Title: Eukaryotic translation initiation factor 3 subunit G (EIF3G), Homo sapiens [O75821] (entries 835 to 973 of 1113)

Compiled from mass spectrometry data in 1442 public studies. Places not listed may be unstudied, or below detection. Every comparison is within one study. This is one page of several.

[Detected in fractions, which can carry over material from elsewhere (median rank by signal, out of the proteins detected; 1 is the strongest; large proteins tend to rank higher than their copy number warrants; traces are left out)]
  HEK293 cells, polysome fractions 11-20 — rank 240 of 2300 (1 study)
  HEK293 cells, polysome fractions 9-10 — rank 260 of 2900 (1 study)
  HEK293 cells, culture medium — rank 260 of 2500 (1 study)
  Huh7 cells, cytoplasm — rank 400 of 5700 (1 study)
  lung cancer cell lines, culture medium — rank 340 of 4100 (1 study)
  HEK293F cells, cytosol — rank 290 of 2900 (1 study)
  rhabdomyosarcoma cells, membranes — rank 410 of 4500 (1 study)
  melanoma cells, 40S ribosomal subunits — rank 130 of 460 (1 study)
  pancreatic cancer cell lines, culture medium — rank 400 of 4100 (1 study)
  fibroblasts, organelles (Homo sapiens with Murine respirovirus) — rank 530 of 6700 (1 study)
  MDA-MB-231 cells, cytosol — rank 420 of 4200 (1 study)
  fibroblasts, organelles — rank 530 of 6700 (1 study)
  MDA-MB-231 cells, extracellular vesicles — rank 300 of 2000 (1 study)
  T47D cells, mitochondria — rank 300 of 2100 (1 study)
  U2OS cells, microtubule-enriched residue — rank 360 of 2800 (1 study)
  HEK293 cells, nucleoplasm — rank 440 of 4000 (1 study)
  MDS-L cells, nucleus — rank 340 of 2400 (1 study)
  H1975 cells, culture medium — rank 240 of 1200 (1 study)
  MCF7 cells, cytosol — rank 200 of 810 (1 study)
  colorectal cancer cell lines, culture medium — rank 460 of 4100 (1 study)
  MCF7 cells, extracellular vesicles — rank 380 of 2600 (1 study)
  HEK293F cells, cytoplasm — rank 570 of 5700 (1 study)
  Huh7 cells, polysomes — rank 250 of 1100 (1 study)
  HEK293T cells, lysosomes — rank 410 of 2700 (1 study)
  fibroblasts, cytosol — rank 620 of 6100 (1 study)
  HCT116 cells, cytoplasm — rank 440 of 3000 (2 studies, 420 to 460)
  fibroblasts, cytosol (Homo sapiens with Murine respirovirus) — rank 650 of 5900 (1 study)
  THP-1 cells, culture medium — rank 380 of 2000 (1 study)
  cancer-associated fibroblasts, culture medium — rank 550 of 4100 (1 study)
  naive pluripotent stem cells, chromatin — rank 650 of 5600 (1 study)
  aorta, heparin cation exchange peak — rank 370 of 1900 (1 study)
  PANC-1 cells, culture medium — rank 470 of 2800 (1 study)
  foreskin fibroblasts, cytoplasm — rank 690 of 5900 (1 study)
  C-33 A cells, cytoplasm — rank 430 of 2300 (1 study)
  HNSCC cell lines, culture medium — rank 490 of 3000 (1 study)
  MDA-MB-231 cells, culture medium — rank 500 of 3000 (1 study)
  Huh7 cells, polysomes (Homo sapiens with Zika virus) — rank 280 of 960 (1 study)
  HEK293 cells, soluble fraction — rank 600 of 4300 (1 study)
  U937 cells, culture medium — rank 450 of 2100 (1 study)
  Expi293F cells, extracellular vesicles — rank 530 of 2900 (1 study)
  BEAS-2B cells, cytoplasm — rank 620 of 3800 (1 study)
  MIA PaCa-2 cells, culture medium — rank 510 of 2600 (2 studies, 490 to 530)
  BLaER1 cells, chromatin — rank 710 of 4800 (1 study)
  AMO-1 cells, cell surface — rank 540 of 2600 (1 study)
  induced pluripotent stem cells, culture medium — rank 420 of 1600 (1 study)
  pancreatic cancer cell lines, cell surface — rank 640 of 3600 (1 study)
  glioblastoma cells, culture medium — rank 520 of 2400 (1 study)
  MEG-01 cells, secretome — rank 520 of 2300 (1 study)
  BEAS-2B cells, nucleus — rank 640 of 3600 (1 study)
  HS-5 cells, culture medium — rank 480 of 1900 (1 study)
  A549 cells, nucleus — rank 430 of 1500 (1 study)
  Ewing sarcoma xenograft tumors, plasma membrane (Homo sapiens with Mus musculus) — rank 480 of 1800 (1 study)
  myotubes, culture medium — rank 560 of 2500 (1 study)
  IMR-90 cells, insoluble fraction — rank 970 of 7300 (1 study)
  SUIT-2 cells, culture medium — rank 510 of 1900 (1 study)
  K562 cells, lysosomal insoluble fraction — rank 700 of 3600 (1 study)
  HCT116 cells, nucleus — rank 700 of 3500 (3 studies, 580 to 1200)
  L363 cells, cell surface — rank 660 of 3000 (1 study)
  HEK293 cells, Sarkosyl-soluble fraction — rank 710 of 3300 (1 study)
  KG-1a cells, SMA-resistant membranes — rank 630 of 2700 (1 study)
  MIA PaCa-2 cells, membranes — rank 590 of 2300 (1 study)
  hippocampus, lysis buffer extract — rank 810 of 4300 (1 study)
  HCT116 cells, culture medium — rank 610 of 2400 (2 studies, 500 to 720)
  MDA-MB-468 cells, culture medium — rank 620 of 2400 (1 study)
  RPE1 cells, DNA-protein cross-links — rank 590 of 2200 (1 study)
  pancreatic ductal adenocarcinoma cells, secretome — rank 700 of 3100 (1 study)
  neuroblastoma xenograft, plasma membrane — rank 870 of 4500 (1 study)
  HUVEC, culture medium — rank 730 of 3100 (1 study)
  HEK293T cells, FUS droplets — rank 660 of 2400 (1 study)
  engineered vascular tissue, ECM-enriched extract (guanidine) — rank 1200 of 7800 (1 study)
  apoptotic bodies, extracellular vesicles — rank 650 of 2200 (1 study)
  3D bone model, culture medium — rank 670 of 2300 (1 study)
  HEK293F cells, microsomes — rank 840 of 3500 (1 study)
  fibroblasts, nucleus (Homo sapiens with Murine respirovirus) — rank 1200 of 6600 (1 study)
  fibroblasts, nucleus — rank 1200 of 6600 (1 study)
  MDA-MB-231 cells, nucleus — rank 1000 of 4600 (1 study)
  ARH-77 cells, cell surface — rank 750 of 2500 (1 study)
  virions (Zaire ebolavirus with Homo sapiens) — rank 870 of 3300 (1 study)
  HEK293 cells, exported nanoparticle-condensate complexes — rank 760 of 2500 (1 study)
  foreskin fibroblasts, nucleus — rank 1000 of 4500 (1 study)
  RPMI 8226 cells, cell surface — rank 910 of 3400 (1 study)
  LS1034 cells, culture medium — rank 1200 of 5700 (1 study)
  iPSC-derived astrocytes, culture medium — rank 880 of 3100 (1 study)
  hippocampus, RIPA buffer extract — rank 1000 of 4200 (1 study)
  engineered vascular tissue, soluble extract — rank 1400 of 8100 (1 study)
  SW480 cells, culture medium — rank 1200 of 5100 (1 study)
  kidney organoids, cellular fraction — rank 1100 of 4100 (1 study)
  K562 cells, lysosomes — rank 1000 of 3700 (1 study)
  Jurkat cells, extracellular vesicles — rank 1100 of 4600 (1 study)
  HCT116 cells, membranes — rank 1000 of 3800 (1 study)
  U2OS cells, mitochondria-enriched membranes — rank 1100 of 3900 (1 study)
  retina, RIPA buffer extract — rank 1200 of 4600 (1 study)
  Huh7 cells, nucleus — rank 1200 of 4200 (1 study)
  HEK293T cells, extracellular vesicles — rank 1200 of 4200 (1 study)
  iPSC-derived cardiac fibroblast matrix, decellularized extracellular matrix — rank 1500 of 5700 (1 study)
  A549 cells, early endosomes (Homo sapiens with Influenza A virus) — rank 1800 of 7400 (1 study)
  HEK293 cells, mitochondria — rank 1700 of 7000 (2 studies, 1400 to 2100)
  HEK293T cells, microsomes — rank 1600 of 6400 (1 study)

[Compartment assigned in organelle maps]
  proteasome — iPSC-CMs, A549 cells

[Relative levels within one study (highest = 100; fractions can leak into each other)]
  haematopoietic and lymphoid cancer cell lines 100, autonomic ganglia cancer cell lines 88, esophagus cancer cell lines 61, skin cancer cell lines 60, down to biliary tract cancer cell lines 40
  MDA-MB-468 cells 100, MDA-MB-231 cells 74, BT-549 cells 68, HCC1937 cells 67, down to HCC2157 cells 53
  induced pluripotent stem cells 100, neural progenitor cells 94, cortical neurons 35
  RKO cells 100, induced pluripotent stem cells 58, HT-29 cells 54
  UT-7 cells 100, NB4 cells 90, EOL-1 cells 76, OCI-AML5 cells 73, down to ML-2 cells 34
  fractions of trophectoderm stem cells: whole 100, nanovesicles 31, extracellular vesicles 19
  Panc 10.05 cells 100, SW1990 cells 98, PANC-1 cells 96, MIA PaCa-2 cells 86, down to HPAC cells 57
  NCI-H1975 cells culture medium 100, NCI-H23 cells culture medium 76, NCI-H1437 cells culture medium 48
  PANC-1 cells 100, PANC-1 and stellate cell co-culture 89, pancreatic stellate cells 42
  PANC-1 cells 100, PANC-1 and stellate cell co-culture 65, pancreatic stellate cells 44
  JHOC-5 cells 100, OVSAHO cells 87, ES-2 cells 77, CaOV3 cells 68, down to IGROV1 cells 48
  bone marrow reticulocytes 100, reticulocytes 62
  fractions of neural stem cells: cytosol 100, whole 89, nucleus 30
  fractions of HEK293T cells: whole 100, microsomes 81, REEP5-positive ER membrane vesicles 47
  fractions of HEK293T cells: whole 100, microsomes 81, SEC61b-positive ER membrane vesicles 47

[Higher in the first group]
  primary B cells isolated from human peripheral blood and cultured; EBV infection (2 days) vs uninfected: 1.5× (n=3)
  primary B cells isolated from human peripheral blood and cultured; EBV infection (4 days) vs uninfected: 1.4× (n=3)
  primary B cells isolated from human peripheral blood and cultured; EBV infection (7 days) vs uninfected: 1.3× (n=3)
  high-abundance-protein-depleted serum from adult humans; COVID-19 patients vs healthy controls: 1.7× (n=7)
  human BxPC-3 pancreatic ductal adenocarcinoma cells; RS-35d (20 µM, 24 h) vs DMSO vehicle: 1.7× (n=3)
  human Calu-3 cells; SARS-CoV-2 infection (24 h) vs mock: 1.3× (n=3)
  human cultured cells; influenza A virus infection vs mock: 1.5× (n=3)
  surgically resected lung tissue from lung adenocarcinoma patients; lung adenocarcinoma vs matched adjacent normal lung: 2.6× (n=22)
  human induced pluripotent stem cell-derived retinal pigment epithelium monolayers; 12 h after enzymatic dissociation vs undissociated monolayer: 1.4× (n=3)
  human induced pluripotent stem cell-derived retinal pigment epithelium monolayers; 48 h after enzymatic dissociation vs undissociated monolayer: 1.6× (n=3)
  laser-microdissected grey matter of temporal cortex from human post-mortem brain; semantic dementia vs non-demented controls: 1.6× (n=22)
  formalin-fixed paraffin-embedded testis biopsies from men with azoospermia; Sertoli cell only syndrome vs obstructive azoospermia with normal spermatogenesis: 2.1× (n=9)

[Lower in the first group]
  cortical neurons differentiated from human induced pluripotent stem cells vs neural progenitor cells differentiated from human induced pluripotent stem cells; neurons vs neural progenitor cells: 2.5× (n=6)
  10-week cortical organoids differentiated from human induced pluripotent stem cells vs human induced pluripotent stem cells (UCLiOO017-A-1 line); cortical organoids (IDMA medium) vs undifferentiated iPSCs: 22× (n=3)
  10-week cortical organoids differentiated from human induced pluripotent stem cells vs human induced pluripotent stem cells (UCLiOO017-A-1 line); cortical organoids (BrainPhys medium) vs undifferentiated iPSCs: 24× (n=3)
  cultured human cells; STM METTL3 inhibitor vs DMSO: 1.4× (n=4)
  human neocortex-derived neuroepithelial stem cell cultures; 30 days of differentiation vs undifferentiated stem cells: 1.8× (n=3)
  human neocortex-derived neuroepithelial stem cell cultures; 60 days of differentiation vs undifferentiated stem cells: 2.2× (n=3)
  human neocortex-derived neuroepithelial stem cell cultures; 90 days of differentiation vs undifferentiated stem cells: 1.8× (n=3)
  embryoid bodies differentiated from human hi12 iPSCs vs human hi12 induced pluripotent stem cells; embryoid bodies vs iPSCs: 1.5× (n=3)
  microdissected parenchymal regions of pancreas from pancreatic ductal adenocarcinoma patients; neoplastic parenchyma vs histologically healthy acinar parenchyma: 1.8× (n=9)
  culture medium of human HaCaT keratinocytes; V8 protease (24 h) vs vehicle control: 14× (n=5)
  human HCT116 colorectal cancer cells; CSC-enriched spheroids in serum-free 3D culture vs adherent parental cells in serum-containing medium: 1.9× (n=3)
  human HEK293 cells; MRPS31 knockout vs wild type: 2× (n=4)
  human induced pluripotent stem cells undergoing hepatogenic differentiation; day 12 of hepatogenic differentiation vs day 0 undifferentiated: 1.5× (n=4)